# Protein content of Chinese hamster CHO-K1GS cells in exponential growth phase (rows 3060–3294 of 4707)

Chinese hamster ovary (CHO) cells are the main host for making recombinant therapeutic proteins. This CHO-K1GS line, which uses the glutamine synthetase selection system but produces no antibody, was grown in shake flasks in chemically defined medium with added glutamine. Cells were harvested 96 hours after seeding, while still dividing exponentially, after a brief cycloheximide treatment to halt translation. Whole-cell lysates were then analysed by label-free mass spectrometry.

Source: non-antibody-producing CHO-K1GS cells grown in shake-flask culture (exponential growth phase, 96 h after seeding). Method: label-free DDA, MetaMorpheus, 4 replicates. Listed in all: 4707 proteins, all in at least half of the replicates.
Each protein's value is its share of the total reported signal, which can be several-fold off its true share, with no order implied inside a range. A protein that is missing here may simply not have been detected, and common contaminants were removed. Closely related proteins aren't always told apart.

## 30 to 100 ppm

| gene | name |
| --- | --- |
| Aar2 | Protein AAR2 homolog |
| Abcc5 | ATP binding cassette subfamily C member 5 |
| ADK | Adenosine kinase |
| Arfgap2 | ADP-ribosylation factor GTPase-activating protein 2 |
| Arfrp1 | ADP-ribosylation factor-related protein 1 |
| Arhgap31 | Cdc42 GTPase-activating protein |
| Ascc2 | Activating signal cointegrator 1 complex subunit 2 |
| Cars2 | cysteine--tRNA ligase |
| Casp8 | Caspase-8 |
| Cdc26 | Anaphase-promoting complex subunit CDC26 |
| Cdk7 | Cyclin-dependent kinase 7 |
| Cers6 | Ceramide synthase 6 |
| Chd1 | DNA helicase |
| Coasy | Coenzyme A synthase |
| COX1 | Cytochrome c oxidase subunit 1 |
| Cpne3 | Copine-3 |
| Crkl | CRK like proto-oncogene, adaptor protein |
| Cstb | Cystatin-B |
| Ctnna1 | Catenin alpha-1 |
| Dnph1 | 2'-deoxynucleoside 5'-phosphate N-hydrolase 1 |
| Eif4g3 | Eukaryotic translation initiation factor 4 gamma 3 |
| ENY2 | Transcription and mRNA export factor ENY2 |
| Fkbp5 | peptidylprolyl isomerase |
| GATC | Glutamyl-tRNA(Gln) amidotransferase subunit C, mitochondrial |
| Gemin2 | Gem-associated protein 2 |
| Gtf2e1 | General transcription factor IIE subunit 1 |
| Gyg1 | glycogenin glucosyltransferase |
| H671_1g1417 | Spartin |
| H671_1g1639 | Ras-related protein Rab-8A |
| H671_1g1785 | Calcineurin subunit B type 1 |
| H671_5g15090 | E3 ubiquitin-protein ligase |
| H671_5g15186 | Acidic leucine-rich nuclear phosphoprotein 32 family member |
| I79_000687 | Ras-related GTP-binding protein |
| I79_001121 | Nuclear factor related to kappa-B-binding protein |
| I79_001169 | Nesprin-1 |
| I79_001184 | Putative RNA-binding protein 16 |
| I79_001189 | NADPH oxidase 3 |
| I79_001509 | Vinexin |
| I79_001884 | FAS-associated factor 1 |
| I79_002405 | ethanolamine-phosphate cytidylyltransferase |
| I79_002486 | BEN domain-containing protein 3 |
| I79_002526 | Intersectin-2 |
| I79_003591 | Tetraspanin-3 |
| I79_003614 | Ran-binding protein 9 |
| I79_003992 | Putative G-protein coupled receptor 124 |
| I79_004215 | 40S ribosomal protein SA |
| I79_004234 | Phosphoinositide phospholipase C |
| I79_004652 | Sulfatase-modifying factor 1 |
| I79_004680 | REST corepressor 1 |
| I79_005283 | Heat shock 70 kDa protein 13 |
| I79_005352 | Sphingosine-1-phosphate phosphatase 1 |
| I79_005787 | Serine palmitoyltransferase 2 |
| I79_006093 | Protein LTV1 homolog |
| I79_006251 | Protein cornichon-like |
| I79_006423 | Pre-rRNA-processing protein TSR2 homolog |
| I79_007088 | Ubiquitin carboxyl-terminal hydrolase |
| I79_007287 | Mitochondrial fission 1 protein |
| I79_007497 | Microtubule-associated proteins 1A/1B light chain 3A |
| I79_007666 | Phospholipid-transporting ATPase |
| I79_008439 | Golgi-resident adenosine 3',5'-bisphosphate 3'-phosphatase |
| I79_009437 | Putative ergosterol biosynthetic protein 28 |
| I79_009483 | Iron-sulfur cluster assembly 1 homolog, mitochondrial |
| I79_009535 | Actin-related protein 2/3 complex subunit 5 |
| I79_010268 | peptidylprolyl isomerase |
| I79_010277 | Protein virilizer-like |
| I79_010352 | acetyl-CoA carboxylase |
| I79_010492 | Ubiquitin carboxyl-terminal hydrolase 48 |
| I79_010726 | Nonsense-mediated mRNA decay factor SMG8 |
| I79_011053 | Protein LYRIC |
| I79_011074 | Cullin-4A |
| I79_011265 | cAMP-dependent protein kinase type II-alpha regulatory subunit |
| I79_011807 | Bromodomain-containing protein 4 |
| I79_012180 | PHD finger protein 3 |
| I79_012422 | long-chain-fatty-acid--CoA ligase |
| I79_012437 | Programmed cell death protein 2 |
| I79_012456 | Runt-related transcription factor 1 |
| I79_012661 | Echinoderm microtubule-associated protein-like 2 |
| I79_012720 | Sorting nexin-30 |
| I79_013580 | General transcription factor IIH subunit |
| I79_013584 | Transcription initiation factor TFIID subunit 9 |
| I79_013736 | Thioredoxin domain-containing protein 17 |
| I79_013747 | Nuclear migration protein nudC |
| I79_013796 | Protein TFG |
| I79_014621 | Peptidyl-prolyl cis-trans isomerase |
| I79_014649 | Glutaredoxin-2, mitochondrial |
| I79_014664 | UPF0363 protein C7orf20-like |
| I79_014966 | Large ribosomal subunit protein uL18 |
| I79_015034 | Tumor protein D52 |
| I79_015114 | Hyccin |
| I79_015497 | Exostosin-2 |
| I79_016013 | Brain-specific angiogenesis inhibitor 1-associated protein 2-like protein 1 |
| I79_016033 | Rho GTPase-activating protein 21 |
| I79_016589 | Prenylcysteine oxidase-like |
| I79_016645 | Glycogen [starch] synthase |
| I79_017070 | Tumor suppressor candidate 3 |
| I79_017327 | Phosphatidylinositol-4,5-bisphosphate 4-phosphatase |
| I79_017662 | Phosphoserine phosphatase |
| I79_018181 | Lysine-specific demethylase 2A |
| I79_018279 | Deoxyguanosine kinase, mitochondrial |
| I79_018566 | Amine oxidase |
| I79_018895 | Patatin-like phospholipase domain-containing protein 7 |
| I79_018980 | Guanine nucleotide-binding protein G(I)/G(S)/G(T) subunit beta-2 |
| I79_019186 | Splicing factor, arginine/serine-rich 9 |
| I79_019656 | non-specific protein-tyrosine kinase |
| I79_019990 | DnaJ homolog subfamily A member 1 |
| I79_020158 | L-2-hydroxyglutarate dehydrogenase, mitochondrial |
| I79_020618 | Transcriptional repressor NF-X1 |
| I79_020974 | Serine protease HTRA1 |
| I79_021116 | Ribosome-recycling factor, mitochondrial |
| I79_021610 | La-related protein 7 |
| I79_021854 | ADP-ribosylation factor-like protein 6-interacting protein 6 |
| I79_022094 | Exosome component 10 |
| I79_022151 | Angio-associated migratory cell protein |
| I79_022487 | Formin-like protein 3 |
| I79_023128 | Retinal rod rhodopsin-sensitive cGMP 3',5'-cyclic phosphodiesterase subunit delta |
| I79_023638 | Centromere-associated protein E |
| I79_024129 | Rho GTPase-activating protein 18 |
| I79_024637 | Collagen alpha-1(V) chain |
| I79_024859 | Golgi membrane protein 1 |
| I79_024867 | Protein PAT1 homolog 1 |
| I79_025305 | Protein FAM162A |
| I79_026034 | Zinc finger and BTB domain-containing protein 43 |
| Itga3 | Integrin alpha-3 |
| Jak1 | Tyrosine-protein kinase |
| LIAS | Lipoyl synthase, mitochondrial |
| Lmf1 | Lipase maturation factor |
| LOC100750644 | Glutathione S-transferase |
| LOC100773780 | Prefoldin subunit 4 |
| LOC100774416 | tRNA (guanine(10)-N2)-methyltransferase homolog |
| LOC103158544 | N-terminal amino-acid N(alpha)-acetyltransferase NatA |
| LOC107978355 | Spermatid-specific linker histone H1-like protein |
| LOC113830749 | Ragulator complex protein LAMTOR4 |
| Lsm4 | U6 snRNA-associated Sm-like protein LSm4 |
| Mastl | Serine/threonine-protein kinase greatwall |
| Mettl7a | Methyltransferase like 7A |
| Nab2 | NGFI-A-binding protein 2 |
| NADH1 | NADH-ubiquinone oxidoreductase chain 1 |
| NADH4 | NADH-ubiquinone oxidoreductase chain 4 |
| Nhp2 | H/ACA ribonucleoprotein complex subunit 2 |
| Nol12 | Nucleolar protein 12 |
| Ntpcr | Nucleoside-triphosphatase C1orf57 |
| Ormdl1 | ORM1-like protein |
| Pbk | Lymphokine-activated killer T-cell-originated protein kinase |
| Pcbp3 | Poly(rC)-binding protein 3 |
| Pdpr | Pyruvate dehydrogenase phosphatase regulatory subunit |
| Phpt1 | 14 kDa phosphohistidine phosphatase |
| Pla2g15 | Phospholipase A2 group XV |
| Plin3 | Perilipin |
| Pold3 | DNA polymerase delta subunit 3 |
| Polr3b | DNA-directed RNA polymerase subunit beta |
| Ppm1f | Protein phosphatase 1F |
| Ppwd1 | Peptidylprolyl isomerase domain and WD repeat-containing protein 1 |
| Prkab1 | 5'-AMP-activated protein kinase subunit beta-1 |
| Psmg3 | Proteasome assembly chaperone 3 |
| Ptgs2 | Prostaglandin G/H synthase 2 |
| Rcor3 | REST corepressor 3 |
| Rpp38 | Ribonuclease P protein subunit p38 |
| Sgo2 | Shugoshin 2 |
| Slc6a6 | Transporter |
| Spc25 | Kinetochore protein SPC25 |
| Spty2d1 | Protein SPT2 homolog |
| Stx18 | Syntaxin-18 |
| Tada1 | Transcriptional adapter 1 |
| Thoc7 | THO complex subunit 7 homolog |
| Thumpd1 | THUMP domain containing 1 |
| Tmbim6 | Bax inhibitor 1 |
| Tmem167a | Protein kish |
| Ufc1 | Ubiquitin-fold modifier-conjugating enzyme 1 |
| Vamp7 | Vesicle-associated membrane protein 7 |
| Vps16 | Vacuolar protein sorting-associated protein 16 homolog |
| Wdr81 | WD repeat domain 81 |
| Wdr92 | Dynein axonemal assembly factor 10 |
| Yes1 | Tyrosine-protein kinase |
| Znrd2 | Protein ZNRD2 |

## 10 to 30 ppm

| symbol | name |
| --- | --- |
| Dkk3 | Dickkopf WNT signaling pathway inhibitor 3 |
| Glod4 | Component of gems 4 |
| H671_3g10407 | Golgi membrane protein 1 |
| I79_000248 | Microtubule-associated proteins 1A/1B light chain 3B |
| I79_000977 | Metalloendopeptidase OMA1, mitochondrial |
| I79_001149 | Zinc finger protein 462 |
| I79_001651 | Sn1-specific diacylglycerol lipase beta |
| I79_001856 | N-alpha-acetyltransferase 20 |
| I79_002054 | Alpha-mannosidase |
| I79_003484 | Putative cytosolic iron-sulfur protein assembly protein CIAO1 |
| I79_004279 | Actin-related protein 2/3 complex subunit 3 |
| I79_004315 | CAP-Gly domain-containing linker protein 1 |
| I79_004381 | Mannosyltransferase |
| I79_004455 | CLIP-associating protein 2 |
| I79_004690 | Eukaryotic translation initiation factor 5 |
| I79_004744 | small monomeric GTPase |
| I79_004748 | Branched-chain-amino-acid aminotransferase |
| I79_005232 | Protein LAP2 |
| I79_006004 | Protocadherin Fat 3 |
| I79_006076 | Integrator complex subunit 10 |
| I79_006133 | Tudor domain-containing protein 3 |
| I79_006242 | Disks large-associated protein 5 |
| I79_006246 | WD repeat and HMG-box DNA-binding protein 1 |
| I79_007115 | Elongator complex protein 2 |
| I79_007301 | RING-type E3 ubiquitin transferase |
| I79_010281 | Integrator complex subunit 8 |
| I79_010937 | Quinone oxidoreductase |
| I79_011028 | Alpha-1,3-mannosyl-glycoprotein 2-beta-N-acetylglucosaminyltransferase |
| I79_011367 | Plasma membrane calcium-transporting ATPase 1 |
| I79_012178 | protein-tyrosine-phosphatase |
| I79_013172 | H-2 class I histocompatibility antigen, L-D alpha chain |
| I79_013558 | Solute carrier family 12 member 1 |
| I79_014780 | Folylpolyglutamate synthase |
| I79_015305 | DnaJ-like subfamily B member 10 |
| I79_016276 | Urokinase plasminogen activator surface receptor |
| I79_017601 | Dr1-associated corepressor |
| I79_017756 | Myotubularin-related protein 5 |
| I79_018234 | cysteine-S-conjugate beta-lyase |
| I79_018296 | Mps one binder kinase activator-like 1A |
| I79_018415 | Telomeric repeat-binding factor 2-interacting protein 1 |
| I79_018963 | RNA methyltransferase |
| I79_019851 | DnaJ-like subfamily A member 2 |
| I79_020212 | 60S ribosomal protein L37 |
| I79_021829 | Box C/D snoRNA protein 1 |
| I79_022353 | Carbonyl reductase (NADPH) |
| I79_022871 | WW domain-binding protein 4 |
| I79_023919 | Nucleotide-binding protein-like |
| I79_025002 | Ubiquitin-associated and SH3 domain-containing protein B |
| Mafg | Transcription factor MafG |
| Mrpl10 | Large ribosomal subunit protein uL10m |
| Pclaf | PCNA-associated factor |
| Slc38a2 | Sodium-coupled neutral amino acid symporter 2 |
| Timm17a | Mitochondrial import inner membrane translocase subunit TIM17 |
| Tmem9 | Transmembrane protein 9 |
| Topbp1 | DNA topoisomerase 2-binding protein 1 isoform X2 |
| Tpst2 | Protein-tyrosine sulfotransferase |
| Ttc37 | Tetratricopeptide repeat domain 37 |
| Tubgcp3 | Gamma-tubulin complex component 3 |
| Vasn | Vasorin |
| Vps28 | Vacuolar protein sorting-associated protein 28 homolog |
| Vps35l | VPS35 endosomal protein-sorting factor-like |